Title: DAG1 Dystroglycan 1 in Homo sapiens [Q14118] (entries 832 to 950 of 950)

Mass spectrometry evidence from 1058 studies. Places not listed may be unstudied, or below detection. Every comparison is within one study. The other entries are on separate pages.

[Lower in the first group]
  HFrEF without right ventricular dysfunction vs non-failing donor hearts [left ventricular myocardium of human hearts]: 1.7-fold (n=10)
  HFrEF with right ventricular dysfunction vs non-failing donor hearts [left ventricular myocardium of human hearts]: 1.9-fold (n=10)
  compound T (48 h) vs DMSO [human LNCaP cells]: 3.2-fold (n=3)
  idiopathic pulmonary fibrosis vs control [lung tissue biopsies from adult patients]: 1.5-fold (n=11)
  lung tumor vs normal tumor-adjacent tissue [lung tissue of non-small cell lung cancer patients]: 2.6-fold (n=25)
  FGF2 (24 h) vs control [human MCF-7 breast cancer cells]: 1.6-fold (n=3)
  long-term estrogen-deprived (LTED) vs parental, both serum-starved and unstimulated [human MCF7 breast cancer cells]: 1.6-fold (n=3)
  CD44 siRNA knockdown vs control [human MDA-MB-231 breast cancer cells]: 1.7-fold (n=3)
  palbociclib (7 days) vs DMSO [serum-free culture medium of human MDA-MB-231 breast cancer cells]: 1.3-fold (n=3)
  CASP3 shRNA vs scrambled shRNA, 3 days after transduction [human MDA-MB-231 breast cancer cells]: 1.4-fold (n=2)
  Melbourne Medium vs conventional DMEM, both in 2D culture [human MDA-MB-231 breast cancer cells]: 2.6-fold (n=4)
  BMH-21 (18 h) vs untreated [human MDA-MB-231 breast cancer cells]: 1.8-fold (n=5)
  CD44 siRNA knockdown vs control [human MDA-MB-468 breast cancer cells]: 1.3-fold (n=3)
  100 nM crenolanib vs DMSO control [human MOLM-14 acute myeloid leukemia cells]: 1.5-fold (n=3)
  pancreatic ductal adenocarcinoma vs normal [formalin-fixed paraffin-embedded pancreas tissue from people]: 2-fold (n=9)
  day 59 duct-like organoids vs day 13 pancreatic progenitors [pancreatic cells differentiated in vitro from human embryonic stem cell line HUES8]: 3.4-fold (n=3)
  5 uM brequinar (7 days) vs DMSO [human PaTu-8902 pancreatic cancer cells]: 1.7-fold (n=3)
  compound T (48 h) vs DMSO [human PC3 cells]: 1.6-fold (n=3)
  12 h after enzymatic dissociation vs undissociated monolayer [human induced pluripotent stem cell-derived retinal pigment epithelium monolayers]: 1.8-fold (n=3)
  10 µM TBBPA vs DMSO (4 days) [in vitro differentiated human SGBS adipocytes]: 1.6-fold (n=4)
  10 µM TBBPA vs DMSO (8 days) [in vitro differentiated human SGBS adipocytes]: 1.6-fold (n=4)
  10 µM TCBPA vs DMSO (8 days) [in vitro differentiated human SGBS adipocytes]: 1.7-fold (n=4)
  10 µM TCBPS vs DMSO (8 days) [in vitro differentiated human SGBS adipocytes]: 1.6-fold (n=4)
  retinoic acid then retinoic acid plus TPA in 10% FBS for 6 days vs undifferentiated [human SH-SY5Y neuroblastoma cells]: 2.6-fold (n=3)
  2 days after wounding vs 1 day after wounding [full-thickness skin biopsies from leg wounds of healthy older adults]: 1.4-fold (n=14)
  7 days after wounding vs 1 day after wounding [full-thickness skin biopsies from leg wounds of healthy older adults]: 1.9-fold (n=14)
  postoperative leakage vs no leakage, day 1 after surgery [postoperative abdominal drain fluid from patients after pancreatic surgery]: 1.9-fold (n=14)
  SW620 vs SW480 cells [human SW620 colorectal adenocarcinoma cells vs human SW480 colorectal adenocarcinoma cells]: 1.4-fold (n=3)
  PMA-differentiated M0 macrophages vs undifferentiated THP-1 monocytes [PMA-differentiated human THP-1 macrophages vs human THP-1 cells]: 2-fold (n=3)
  prostratin vs untreated [human U1 promonocytic cells latently infected with HIV-1]: 1.7-fold (n=3)
  DON vs untreated [human U1 promonocytic cells latently infected with HIV-1]: 1.4-fold (n=3)
  DON plus prostratin vs untreated [human U1 promonocytic cells latently infected with HIV-1]: 2-fold (n=3)
  TNF plus Smac mimetic plus IDN-6556 (7 h) vs untreated [culture supernatant of human U937 cells]: 3.8-fold (n=4)
  IDN-6556 added to TNF plus Smac mimetic (7 h) [culture supernatant of human U937 cells]: 5.6-fold (n=4)
  prostratin vs untreated [human U937 promonocytic cells]: 1.4-fold (n=3)
  DON plus prostratin vs untreated [human U937 promonocytic cells]: 1.4-fold (n=3)

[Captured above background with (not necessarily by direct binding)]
  AHA-labeled newly synthesized protein enrichment vs methionine-only negative control, both untreated [newly synthesized proteins enriched by click chemistry from culture medium of human A375 melanoma cells]: quantified only in AHA control (n=4)
  p62 pull-down vs IgG control, untreated cells [anti-p62 immunoprecipitates from human A549 cells vs IgG control immunoprecipitates from human A549 cells]: quantified only in p62 IP untreated (n=4)
  wild-type KRAS PhastID pull-down vs no-bait control [PhastID proximity-labeling streptavidin pull-downs from human A549 cells]: 110-fold (n=3)
  KRAS G12C PhastID pull-down vs no-bait control [PhastID proximity-labeling streptavidin pull-downs from human A549 cells]: 180-fold (n=3)
  KRAS G12D PhastID pull-down vs no-bait control [PhastID proximity-labeling streptavidin pull-downs from human A549 cells]: 140-fold (n=3)
  KRAS G12V PhastID pull-down vs no-bait control [PhastID proximity-labeling streptavidin pull-downs from human A549 cells]: 46-fold (n=3)
  CD9-TurboID vs cytosolic TurboID, 30 min biotin [streptavidin pull-downs of biotinylated proteins from CD9-knockout human A549 lung epithelial cells]: quantified only in CD9 uninfected 30 min (n=3)
  CD9-TurboID vs cytosolic TurboID, 60 min biotin [streptavidin pull-downs of biotinylated proteins from CD9-knockout human A549 lung epithelial cells]: quantified only in CD9 uninfected 60 min (n=3)
  CD9-TurboID vs cytosolic TurboID, 240 min biotin [streptavidin pull-downs of biotinylated proteins from CD9-knockout human A549 lung epithelial cells]: quantified only in CD9 uninfected 240 min (n=3)
  biotin-labelled surface pull-down vs no-biotin control [surface-biotinylated proteins from immortalized human astrocyte cell line]: quantified only in Astro biotin (n=3)
  anti-PD-L1 proximity biotinylation pull-down vs IgG1 isotype control [streptavidin pull-downs of surface proximity-biotinylated proteins from human BLM melanoma cells]: 3.9-fold (n=3)
  StcE E447D pull-down vs unenriched lysate [StcE E447D mucin pull-downs from human Capan-2 pancreatic cancer cell lysate vs human Capan-2 pancreatic cancer cell lysate]: 3300-fold (n=3)
  furan-biotin BF with NBS oxidation vs DMSO only [avidin pull-downs from cultured human epithelial cells surface-labelled on ice]: quantified only in BF + NBS (n=3)
  furan-biotin BF6 with NBS oxidation vs DMSO only [avidin pull-downs from cultured human epithelial cells surface-labelled on ice]: quantified only in BF6 + NBS (n=3)
  RNase H digestion of 28S rRNA vs no RNase H [UV-crosslinked human HCT116 cells, RNA-crosslinked proteins released by targeted RNase H digestion]: 4.6-fold (n=5)
  Kir2.1 wild-type BioID vs transmembrane control BioID [BirA*-FLAG bait BioID streptavidin pull-downs from human Flp-In T-REx 293 cells]: quantified only in Kir2.1 WT (n=3)
  EPHB6-BirA*-FLAG pull-down vs YFP-BirA*-FLAG control [streptavidin pull-downs from human Flp-In T-REx HEK293 cells expressing BirA* fusion proteins, treated with tetracycline and biotin]: quantified only in EPHB6 bait (n=3)
  TurboID-CFTR WT pull-down vs non-transfected cells [streptavidin pull-downs of biotinylated proteins from human HEK293 cells]: quantified only in TurboID-CFTR WT (n=4)
  LYN-miniTurbo pull-down vs GFP-miniTurbo, both DMSO [streptavidin pull-downs of miniTurbo proximity labelling in human Flp-In T-REx 293 cells]: 10-fold (n=3)
  GlcNAz labeling vs no GlcNAz [GlcNAz click-chemistry pull-downs from human HEK293T cells]: 9.4-fold (n=3)
  biotinylated glycoproteins vs non-biotinylated background, parental cells [culture medium of human 293T cells]: 5.6-fold (n=4)
  biotinylated glycoproteins vs non-biotinylated background, TECPR2 mutant cells [culture medium of human 293T cells]: 5.9-fold (n=4)
  biotinylated glycoproteins vs non-biotinylated background, parental cells [cell surface of human 293T cells]: 1100-fold (n=4)
  biotinylated glycoproteins vs non-biotinylated background, TECPR2 mutant cells [cell surface of human 293T cells]: 2600-fold (n=4)
  alk-16 labelling vs DMSO, both hydroxylamine eluted [click chemistry streptavidin pull-downs (hydroxylamine eluted) from human HEK293T cells]: quantified only in alk-16 (n=3)
  Flag-p62 pull-down vs empty vector pull-down [anti-Flag pull-downs from human HEK293T cells]: quantified only in Flag-p62 (n=3)
  EPHA2-BirA*-FLAG BioID vs YFP-BirA*-FLAG control [streptavidin pull-downs from human HEK293 T-REx cells expressing BirA*-FLAG fusions, induced with tetracycline and treated with biotin]: quantified only in EPHA2 BioID (n=3)
  StcE E447D pull-down vs unenriched lysate [StcE E447D mucin pull-downs from human K562 leukemia cell lysate vs human K562 leukemia cell lysate]: 4600-fold (n=3)
  TYK2-TurboID vs TurboID-GFP-NES, no IFN-α2 [streptavidin pull-downs of biotinylated proteins from human MRC-5/hTERT lung fibroblasts expressing TurboID fusions]: quantified only in TYK2 0 min (n=3)
  Ac4GalNAz-labelled pull-down vs vehicle (DMSO) pull-down [streptavidin pull-downs of newly synthesized extracellular matrix proteins from human NCI-H358 lung carcinoma cell tumoroids]: 3.6-fold (n=4)
  StcE E447D pull-down vs unenriched lysate [StcE E447D mucin pull-downs from human OVCAR-3 ovarian cancer cell lysate vs human OVCAR-3 ovarian cancer cell lysate]: 9600-fold (n=3)
  surface-biotinylated capture vs control capture, hypoxia [streptavidin pull-downs from patient-derived glioblastoma culture U3017MG]: 8.6-fold (n=3)
  StcE E447D pull-down vs unenriched lysate [StcE E447D mucin pull-downs from human SK-BR-3 breast cancer cell lysate vs human SK-BR-3 breast cancer cell lysate]: 1200-fold (n=3)
  basolateral biotinylated pull-down vs non-biotinylated background [NeutrAvidin pull-downs from polarized human T84 cell monolayers on transwell inserts]: 10-fold (n=4)
  biotin-labelled surface pull-down vs no-biotin control [surface-biotinylated proteins from human U-87 MG glioblastoma cells]: quantified only in U87 biotin (n=3)
  surface-biotinylated capture vs control capture, normoxia [streptavidin pull-downs from human U87MG glioma cells]: quantified only in Surface normoxia (n=3)
  surface-biotinylated capture vs control capture, hypoxia [streptavidin pull-downs from human U87MG glioma cells]: quantified only in Surface hypoxia (n=3)
  endocytosed biotinylated capture vs control capture, hypoxia [streptavidin pull-downs from human U87MG glioma cells]: quantified only in Endocytosed hypoxia (n=3)
  FRS2-APEX2 pull-down vs FRS2-mNeonGreen no-APEX control, in serum-free medium [streptavidin pull-downs of biotin-phenol-labeled proteins from human UW228 medulloblastoma cells expressing FRS2 fusions]: quantified only in APEX2 serum-free (n=3)

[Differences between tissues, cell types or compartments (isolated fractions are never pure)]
  late vs early endosomes, infected without amphotericin B [Homo sapiens A549 cells]: 1.7-fold lower (n=3)
  primary adipocytes vs stromal vascular fraction [Homo sapiens]: 3-fold higher (n=7)
  anion exchange late peak vs protein extract [guanidine-HCl extracts of thoracic aortic aneurysm tissue from patients]: 3.4-fold higher (n=3)
  anion exchange early peak vs protein extract [guanidine-HCl extracts of thoracic aortic aneurysm tissue from patients]: 2.6-fold higher (n=3)
  heparin cation exchange peak vs protein extract [guanidine-HCl extracts of thoracic aortic aneurysm tissue from patients]: 2.4-fold higher (n=4)
  density fraction 4 (endo-lysosomal-enriched EVs) vs fraction 1 (plasma membrane-enriched EVs) [extracellular vesicles isolated by density gradient from postmortem brain tissue of individuals with Alzheimer's disease]: 1.7-fold lower (n=8)
  density fraction 7 (mitochondria-enriched EVs) vs fraction 4 (endo-lysosomal-enriched EVs) [extracellular vesicles isolated by density gradient from postmortem brain tissue of individuals with Alzheimer's disease]: 1.5-fold lower (n=8)
  density fraction 8 vs fraction 1 [extracellular vesicles isolated by density gradient from postmortem brain tissue of individuals with Alzheimer's disease]: 4.4-fold lower (n=5)
  membrane/organelle fraction vs cytosol, resting cells [Homo sapiens CD4+ T cells]: 3-fold higher (n=3)
  isolated cerebral vessels vs bulk cortical tissue [cortical brain tissue of healthy adult humans]: 2.3-fold higher (n=4)
  extracellular vesicles vs input CSF [Homo sapiens cerebrospinal fluid]: 4-fold lower (n=2, technical repeats)
  supermeres vs extracellular vesicle pellet, 2D culture [conditioned medium of human DiFi colorectal cancer cells]: 4.7-fold higher (n=3)
  supermeres vs extracellular vesicle pellet, 3D culture [conditioned medium of human DiFi colorectal cancer cells]: 6.3-fold higher (n=3)
  fibroblasts vs iPSCs [Homo sapiens]: 1.3-fold lower (n=3)
  nuclear vs cytoplasmic fraction, mock-infected [Homo sapiens foreskin fibroblasts]: 4.3-fold higher (n=3)
  HepG2 cells vs PH5CH hepatocytes [Homo sapiens]: 3.4-fold lower (n=3)
  HLE cells vs PH5CH hepatocytes [Homo sapiens]: 3-fold lower (n=3)
  HT-29 cells vs iPSCs [Homo sapiens]: 1.9-fold lower (n=3)
  hiPS cells vs HEK293 cells, both carrying inducible KRAB-dCas9 [Homo sapiens]: 5.9-fold higher (n=3)
  CD44-negative GLAST-negative oligodendrocyte-like cells vs CD44-positive GLAST-positive astrocyte-like cells [sorted cells of the IDH1-mutant astrocytoma-derived line LGG275 after growth factor withdrawal]: quantified only in astrocyte-like (n=3)
  liver sinusoidal endothelial cells vs hepatocytes [Homo sapiens]: 6.1-fold lower (n=3)
  nucleus vs cytosol [human neural stem cells]: 1.8-fold higher (n=4)
  islets vs exocrine tissue, non-pregnant [Homo sapiens]: 2.4-fold lower (n=6)
  RKO cells vs iPSCs [Homo sapiens]: 2.7-fold lower (n=3)
  RS4;11 B-ALL cells vs EBV B lymphoblastoid cells [Homo sapiens cell surface]: 1.8-fold higher (n=3)
  small extracellular vesicles vs cell lysate [human SW480 colorectal cancer cells]: quantified only in SW480 sEV (n=3)
  large extracellular vesicles vs cell lysate [human SW480 colorectal cancer cells]: quantified only in SW480 lEV (n=3)
  extracellular vesicles vs whole cell lysate [Homo sapiens trophectoderm stem cells]: quantified only in EVs (n=6)
  visceral vs subcutaneous adipose tissue [Homo sapiens]: 1.6-fold lower (n=32)
  whole adipose tissue vs stromal vascular fraction [Homo sapiens]: 3.5-fold higher (n=7)

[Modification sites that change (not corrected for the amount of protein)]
  S807 phosphorylation (Q14118): vvDD-IL2 vaccinia virus infection vs mock [human PANC-1 pancreatic carcinoma cells]: 1.5-fold lower (n=4)
  S813 phosphorylation (Q14118): 10% serum (10 min) vs untreated [human DLD-1 cells]: 2.5-fold lower (n=4)
  S888 phosphorylation (Q14118): 10% serum (10 min) vs untreated [human DLD-1 cells]: 2.4-fold higher (n=4)
  S888 phosphorylation (Q14118): 10% serum (10 min) vs untreated [human HaCaT cells]: 7.8-fold higher (n=4)
  T790 phosphorylation (Q14118): 10% serum (10 min) vs untreated [human BT-474 cells]: 3.7-fold lower (n=4)
  T790 phosphorylation (Q14118): calcium ionophore-derived EVs (30 min) vs PBS [human HMEC-1 microvascular endothelial cells]: 1.8-fold lower (n=3)
  T790 phosphorylation (Q14118): 10% serum (10 min) vs untreated [human MIA PaCa-2 cells]: 1.8-fold lower (n=4)
  T790 phosphorylation (Q14118): cisplatin for 24 h vs untreated, V5 control cells [human OVCAR5 ovarian cancer cells]: quantified only in V5 untreated (n=4)
  T790 phosphorylation (Q14118): cisplatin for 24 h vs untreated, V5-CT45 cells [human OVCAR5 ovarian cancer cells]: quantified only in CT45 untreated (n=4)
  T790 phosphorylation (Q14118): GLP-1 (100 nM) vs buffer with 10 mM glucose [human pancreatic islets from an organ donor]: 1.9-fold lower (n=4)
  T790 phosphorylation (Q14118): okadaic acid vs untreated [human retinal pigment epithelial cells]: 1.3-fold lower (n=3)
  T790 phosphorylation (Q14118): SCF (8 min) vs untreated [human skin-derived mast cells cultured from skin]: 1.9-fold higher (n=3)
  T790 phosphorylation (Q14118): SCF (8 min) vs untreated [human skin-derived mast cells cultured from foreskin tissue]: 1.9-fold higher (n=3)
  T790 phosphorylation (Q14118): 4 days vs 0 min of differentiation [human pluripotent stem cells differentiating into cerebral organoids]: 1.8-fold higher (n=4)